## PAAF1 (Proteasomal ATPase-associated factor 1) in Gallus gallus

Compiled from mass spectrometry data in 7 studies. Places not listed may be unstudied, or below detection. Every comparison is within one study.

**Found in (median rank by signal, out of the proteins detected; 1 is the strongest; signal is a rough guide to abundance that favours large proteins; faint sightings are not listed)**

* DT40 cells	#2300 of 5100 (2 studies, 2200 to 2400)
* midbrain	#2900 of 5800 (1 study)
* chondrogenic micromass culture	#3300 of 5900 (1 study)
* liver	#3200 of 5300 (1 study)
* brain	#4000 of 6300 (1 study)
* bursa of Fabricius (Gallus gallus with Reticuloendotheliosis virus)	#3900 of 5600 (1 study)

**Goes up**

* chondrogenic micromass cultures from chicken embryonic limb bud chondroprogenitor cells | day 15 vs day 1 of chondrogenic culture | 2.2x (n=3)
* chondrogenic micromass cultures from chicken embryonic limb bud chondroprogenitor cells | day 6 vs day 1 of chondrogenic culture | 1.6x (n=3)